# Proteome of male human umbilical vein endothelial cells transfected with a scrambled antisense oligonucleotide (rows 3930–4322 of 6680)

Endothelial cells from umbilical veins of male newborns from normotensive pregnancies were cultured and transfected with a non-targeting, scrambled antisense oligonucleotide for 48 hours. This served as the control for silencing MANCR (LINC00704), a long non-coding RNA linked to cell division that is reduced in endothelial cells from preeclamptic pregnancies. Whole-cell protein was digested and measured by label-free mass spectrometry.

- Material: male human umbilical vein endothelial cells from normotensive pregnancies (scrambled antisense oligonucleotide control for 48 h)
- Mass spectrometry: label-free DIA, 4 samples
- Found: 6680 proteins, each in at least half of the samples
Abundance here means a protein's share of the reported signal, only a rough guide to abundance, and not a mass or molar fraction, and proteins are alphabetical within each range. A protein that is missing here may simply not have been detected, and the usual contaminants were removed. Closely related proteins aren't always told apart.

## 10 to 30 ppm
- AAR2
- ABCC4
- ABHD12
- ACADSB
- ACBD6
- ACE
- ACSL1
- ADGRG1
- AFG2A
- AGFG2
- AGO1
- AIRIM
- AKAP8L
- ALAS1
- ALG11
- AMDHD2
- ANAPC4
- ANKRD52
- ANLN
- ANTXR2
- AP1S2
- APAF1
- APOOL
- ARFGEF2
- ARHGEF15
- ARSA
- ASAP2
- ASB6
- ASDURF
- ASH2L
- B3GALT6
- BAZ2A
- BCAP29
- BCL10
- BCL2L1
- BGN
- BLOC1S1
- BLOC1S2
- BNIP2
- C2orf49
- C3
- C5orf22
- CAB39L
- CALCOCO2
- CANT1
- CASK
- CCDC134
- CCDC22
- CCND1
- CCNH
- CCNT1
- CDC16
- CDC42EP2
- CDK5
- CDKAL1
- CEMIP2
- CEPT1
- CFDP1
- CHD1L
- CHD2
- CHMP4A
- CHMP7
- CHPF2
- CHRAC1
- CIAO3
- CIT
- CKAP2
- CLASP2
- CMC1
- CNNM3
- CNOT2
- COA6
- COBLL1
- COG5
- COL13A1
- COMMD9
- COQ9
- CPNE8
- CSNK1G1
- CWC22
- DBT
- DCAF5
- DDR2
- DDX28
- DDX55
- DENND4C
- DHODH
- DIPK2A
- DLG1
- DNAJC16
- DOCK1
- DPYD
- DUS3L
- ECD
- EFR3A
- EHMT2
- EIPR1
- ELP4
- ELP5
- EMC10
- EML4
- ENAH
- ENDOG
- EPB41
- FABP4
- FASTKD5
- FBXO22
- FBXO3
- FDX1
- FN3K
- FOSL1
- GABPB1
- GLE1
- GM2A
- GNL2
- GNL3L
- GOLGA7
- GPN3
- GPR89A/GPR89B
- GSK3A
- GSTT2/GSTT2B
- GTF2A2
- GTF2B
- GTF3C3
- GTF3C4
- GTPBP3
- HARS2
- HIKESHI
- HPDL
- HPF1
- HPSE
- HRAS
- HYI
- ICOSLG
- IKBKG
- INTS10
- INTS14
- INTS5
- INTS8
- ITM2B
- IVNS1ABP
- JAGN1
- KCTD5
- KGD4
- KIF2A
- LANCL2
- LARP7
- LEO1
- LIG1
- LIG3
- LIMS3/LIMS4
- LIN7C
- LLGL1
- LPCAT4
- LRP10
- LYVE1
- MAIP1
- MANEA
- MB21D2
- MED15
- MED4
- MED6
- MEPCE
- METTL26
- MGST2
- MICALL2
- MLF2
- MMAB
- MOSPD2
- MPV17
- MRFAP1
- MRPL30
- MRPL32
- MRPL48
- MRPS12
- MSTO1
- MT-ATP8
- MTCH1
- MTMR10
- MYD88
- MZT1
- NARS2
- NCBP2
- NCDN
- NCOR1
- NDE1
- NDUFA7
- NDUFAF7
- NDUFS4
- NDUFS5
- NDUFS6
- NF2
- NFIB
- NHSL1
- NIBAN1
- NID2
- NSMAF
- NT5C
- NTAN1
- NTPCR
- NUDT14
- NUDT4
- NUDT4B
- NUMB
- NUP42
- ODR4
- OSBPL1A
- OXR1
- PACC1
- PALM
- PALS2
- PAXX
- PCBD1
- PCID2
- PDCL
- PDE6D
- PDK3
- PDPK1
- PEX16
- PGAM5
- PHACTR4
- PIGG
- PIP4K2C
- PITHD1
- PKN2
- PLA2G15
- PLEKHG5
- PLXNB2
- POLD2
- POLR2D
- POLR2J/POLR2J3
- POLR3G
- POLRMT
- POP4
- POP7
- POSTN
- PPOX
- PPP2R5A
- PPP2R5E
- PPP4R3B
- PPT2
- PRKAR1B
- PRKD1
- PRMT7
- PRPF38A
- PRPF38B
- PRPF39
- PRRC2B
- PRTFDC1
- PTPRF
- PTTG1IP
- PUDP
- PURB
- PWWP2A
- QNG1
- RAB23
- RAB27A
- RABEP1
- RANBP6
- RANGRF
- RAPGEF1
- RBBP6
- RBPJ
- RBPMS
- RELCH
- RFC1
- RGL2
- RGS10
- RHOT1
- RHOT2
- RNF126
- RNF14
- RPP25
- RSAD2
- RTF1
- RTL8C
- RWDD1
- RWDD4
- SAMD4B
- SCARF1
- SCD
- SCLY
- SCO1
- SCPEP1
- SCRN3
- SELENBP1
- SELENOM
- SERPINF1
- SGPL1
- SH2D3C
- SH3GLB2
- SH3KBP1
- SHOC2
- SIAE
- SIRT2
- SLC25A22
- SLC35A4
- SLC39A14
- SLC44A1
- SMAP
- SMARCA1
- SMARCB1
- SMARCD2
- SMG6
- SNAPIN
- SNF8
- SNRNP27
- SORBS3
- SPDL1
- SPRYD7
- SSH2
- SSU72
- STAG2
- STAM2
- STAT5A
- STEAP3
- STK39
- SUPT4H1
- SUPT7L
- SURF6
- SYNJ1
- SYTL4
- TAB1
- TAMALIN
- TANC1
- TARS2
- TBC1D23
- TCAF1
- TCF25
- TECPR1
- TENT4B
- THOC5
- TIE1
- TLE3
- TMED8
- TMEM11
- TMEM115
- TMEM165
- TMEM167A
- TMEM30A
- TNPO2
- TOMM40
- TOR3A
- TPM2
- TPST2
- TRABD
- TRAF6
- TRIM14
- TRIM27
- TRIM3
- TRIM33
- TRIP4
- TSC1
- TTC28
- TTC5
- TUBGCP4
- TUSC2
- TUT7
- TVP23B
- TXNL4A
- TYW3
- UBA52
- UBE2S
- UBE2T
- UBL4A
- UBTF
- UEVLD
- UHRF2
- UQCC1
- UQCC2
- USP13
- USP16
- USP19
- USP22
- VCPIP1
- VHL
- VPS37B
- VPS8
- WASL
- WDFY3
- WDR46
- YAP1
- YY1
- ZC3H14
- ZC3H7A
- ZCCHC9
- ZDHHC3
- ZFYVE16
- ZNF106
- ZNF330
- ZNF428
- ZNF574
- ZNF654